Mtmr7 – Phosphatidylinositol-3-phosphate phosphatase MTMR7, Mus musculus

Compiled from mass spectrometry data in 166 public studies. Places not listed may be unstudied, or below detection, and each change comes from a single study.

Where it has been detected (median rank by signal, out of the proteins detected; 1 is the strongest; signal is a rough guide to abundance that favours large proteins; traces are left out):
  late 1-cell embryo | no. 550 of 5200 (2 studies, 530 to 570)
  late 2-cell embryo | no. 560 of 5200 (2 studies, 530 to 580)
  MII oocytes | no. 630 of 5200 (3 studies, 500 to 1200)
  nucleus pulposus | no. 810 of 4300 (1 study)
  4-cell embryo | no. 850 of 3600 (2 studies, 600 to 1100)
  8-cell embryo | no. 1000 of 3900 (2 studies, 670 to 1300)
  midbrain | no. 1100 of 5100 (1 study)
  pancreatic islets | no. 1300 of 5900 (5 studies, 960 to 1700)
  lens fiber cells | no. 900 of 2300 (1 study)
  1-cell embryo | no. 1000 of 2500 (1 study)
  CGR8 cells | no. 1700 of 6000 (1 study)
  full-grown oocytes | no. 1200 of 3200 (2 studies, 1100 to 1300)
  2-cell embryo | no. 1000 of 2200 (1 study)
  nucleus accumbens | no. 1800 of 5400 (1 study)
  oocytes | no. 1500 of 3600 (5 studies, 540 to 2600)
  mini-oocytes | no. 2100 of 6000 (1 study)
  thalamus | no. 2500 of 8800 (1 study)
  MIN6 cells | no. 2100 of 5600 (2 studies, 1600 to 2700)
  cerebral cortex | no. 2300 of 6700 (8 studies, middle half 2100 to 2800)
  pancreatic epithelial cells | no. 2100 of 5400 (1 study)
  primary neurons | no. 2800 of 9200 (1 study)
  alveolar macrophages | no. 1900 of 4000 (1 study)
  dorsal root ganglion | no. 2800 of 7900 (3 studies, 2500 to 3100)
  embryo | no. 2300 of 5400 (2 studies, 1100 to 3600)
  hippocampal neurons | no. 2700 of 7300 (2 studies, 2200 to 3300)
  spermatogonia | no. 2700 of 7300 (1 study)
  oocytes and preimplantation embryos | no. 1700 of 2600 (1 study)
  cortical neurons | no. 2500 of 5500 (6 studies, 1900 to 3000)
  pancreatic cancer organoids | no. 2400 of 5100 (1 study)
  hypothalamus | no. 2700 of 6300 (5 studies, 2100 to 2800)
  prefrontal cortex | no. 2700 of 6300 (2 studies, 2100 to 3300)
  lens | no. 1900 of 3100 (2 studies, 1700 to 2200)
  striatum | no. 2800 of 5700 (7 studies, 1000 to 3800)
  cortical neurons (Mus musculus with West Nile virus) | no. 2600 of 4800 (1 study)
  lung fibroblasts | no. 3200 of 7100 (1 study)
  spermatocytes | no. 3200 of 7000 (1 study)
  embryonic stem cells | no. 2800 of 5200 (19 studies, middle half 2200 to 3000)
  neural retina | no. 3100 of 6200 (2 studies, 2700 to 3500)
  retina | no. 3100 of 6100 (5 studies, 1600 to 3300)
  gastruloids | no. 2800 of 5000 (1 study)
  brain | no. 3100 of 6000 (27 studies, middle half 2300 to 3400)
  hippocampus | no. 2900 of 5300 (21 studies, middle half 2500 to 3200)
  sciatic nerve | no. 3400 of 7000 (3 studies, 3000 to 3800)
  pluripotent stem cells | no. 3600 of 7000 (1 study)
  cerebellum | no. 3400 of 6300 (6 studies, 1900 to 4000)
  neuroblastoma tumor | no. 4000 of 8200 (2 studies, 3100 to 4800)
  NSC-34 cells | no. 3500 of 6300 (1 study)
  forebrain excitatory neurons | no. 3100 of 4700 (1 study)
  retinal progenitor cells | no. 3200 of 4700 (1 study)
  embryonic cerebral cortex | no. 3600 of 6200 (2 studies, 3500 to 3700)
  lung adenocarcinoma cells | no. 3700 of 5500 (1 study)
  hippocampal graft (Homo sapiens with Mus musculus) | no. 4500 of 7600 (1 study)
  colon | no. 5100 of 9400 (2 studies, 5000 to 5200)
  small intestine | no. 4400 of 6900 (1 study)
  liver | no. 5500 of 11000 (1 study)
  posterior presomitic mesoderm | no. 4700 of 7400 (1 study)
  Neuro-2a cells | no. 4700 of 7200 (2 studies, 4200 to 5200)
  thoracic aorta | no. 5200 of 7900 (1 study)
  testis | no. 6200 of 9600 (2 studies, 5400 to 7000)

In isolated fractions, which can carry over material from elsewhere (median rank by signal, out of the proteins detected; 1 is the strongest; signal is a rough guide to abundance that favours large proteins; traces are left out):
  cerebral cortex, cytosol | no. 1200 of 8200 (1 study)
  hippocampus, cytosol | no. 1300 of 7800 (1 study)
  cerebral cortex, synaptosomes | no. 1700 of 8100 (1 study)
  cerebral cortex, synaptoneurosomes | no. 2000 of 8600 (1 study)
  hippocampus, synaptosomes | no. 2200 of 8100 (1 study)

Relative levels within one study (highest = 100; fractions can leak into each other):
  4-cell embryo 100, late 1-cell embryo 100, late 2-cell embryo 97, 8-cell embryo 94, down to blastocyst 45
  brain 100, liver 17, kidney 11
  dorsal root ganglion 100, sciatic nerve 68, dorsal spinal cord 65
  fractions of neural stem cells: cytosol 100, whole 61, nucleus 21

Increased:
  Lsd1 knockout vs wild type [mouse CCE embryonic stem cells]: 1.4× (n=4)
  epiblast-like cells (48 h differentiation) vs naive embryonic stem cells, both wild type [epiblast-like cells differentiated for 48 h from mouse J1 embryonic stem cells vs naive mouse J1 embryonic stem cells cultured in 2i/LIF]: 1.6× (n=3)
  liver-specific Lonp1 knockout vs wild type [liver of mice]: quantified only in Lonp1 knockout (n=3)
  32 °C vs 37 °C, both in 350 mOsm/l medium [quiescent primary lung fibroblasts from mice, grown to confluence in culture]: 1.5× (n=2)
  postnatal day 5 vs day 2 [oocytes isolated from mouse ovaries]: 2.2× (n=6)

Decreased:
  blastocyst vs full-grown oocyte [blastocysts from C57BL/6J female x PWK/PhJ male mice, cultured in vitro from 8-cell embryos vs full-grown oocytes of C57BL/6J female mice]: 10× (n=2)
  wild-type C. rodentium-attached cells (6 dpi) vs uninfected [EpCAM+ colonic epithelial cells sorted from distal colon of C57BL/6 mice]: 1.5× (n=3)
  CRM12 C. rodentium-attached cells (6 dpi) vs uninfected [EpCAM+ colonic epithelial cells sorted from distal colon of C57BL/6 mice]: 1.5× (n=3)
  serum/LIF steady state vs 2iL ground state [mouse E14Tg2a embryonic stem cells]: 2× (n=3)
  72 h vs 0 h [mouse embryonic stem cell-derived gastruloids]: 1.7× (n=3)
  96 h vs 0 h [mouse embryonic stem cell-derived gastruloids]: 1.6× (n=3)
  120 h vs 0 h [mouse embryonic stem cell-derived gastruloids]: 1.9× (n=3)
  4F mini-oocytes (day 21) vs in vivo fully grown oocytes [oocyte-like cells (mini-oocytes) induced in culture from mouse embryonic stem cells vs fully grown oocytes collected from ovaries of mice]: 1.9× (n=3)
  8F mini-oocytes (day 21) vs in vivo fully grown oocytes [oocyte-like cells (mini-oocytes) induced in culture from mouse embryonic stem cells vs fully grown oocytes collected from ovaries of mice]: 1.8× (n=3)
  zygotene vs leptotene spermatocytes [sorted male germ cells from mouse testis]: 3.1× (n=3)

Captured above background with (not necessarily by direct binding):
  BIN1 isoform 1-TurboID vs cytosolic TurboID proximity labeling [streptavidin pull-downs of TurboID-biotinylated proteins from mouse N2a neuroblastoma cells stably expressing TurboID, labelled with 50 µM biotin for 30 min]: 2.4× (n=3)

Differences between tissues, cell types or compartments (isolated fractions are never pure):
  kidney vs brain [Mus musculus]: 9.1× lower (n=2)
  liver vs brain [Mus musculus]: 5.8× lower (n=2)
  nucleus vs whole cell input [mouse neural stem cells]: 2.6× lower (n=4)
  nucleus vs cytosol [mouse neural stem cells]: 4.7× lower (n=4)

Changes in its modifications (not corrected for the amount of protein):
  S574+T578 phosphorylation (Q9Z2C9): TrkC D240A;D242A knock-in vs wild type [cortex of 4-6 week-old mice]: 2× lower (n=4)
  S591 phosphorylation (Q9Z2C9): 4OHT induction of cRAF-ErT2 (2 h) vs non-induced, both with DMSO [Erk1-knockout, Erk2-null mouse embryonic stem cells expressing analogue-sensitive Erk2 Q103A and inducible cRAF-ErT2]: 1.3× higher (n=3)
  S595 phosphorylation (Q9Z2C9): 4OHT induction of cRAF-ErT2 (2 h) vs non-induced, both with DMSO [Erk1-knockout, Erk2-null mouse embryonic stem cells expressing analogue-sensitive Erk2 Q103A and inducible cRAF-ErT2]: 1.6× higher (n=3)
  S601 phosphorylation (Q9Z2C9): 4OHT induction of cRAF-ErT2 (2 h) vs non-induced, both with DMSO [Erk1-knockout, Erk2-null mouse embryonic stem cells expressing analogue-sensitive Erk2 Q103A and inducible cRAF-ErT2]: 1.5× higher (n=3)
  S601 phosphorylation (Q9Z2C9): 1-NM-PP1 vs DMSO pretreatment, both with 4OHT induction [Erk1-knockout, Erk2-null mouse embryonic stem cells expressing analogue-sensitive Erk2 Q103A and inducible cRAF-ErT2]: 1.3× higher (n=3)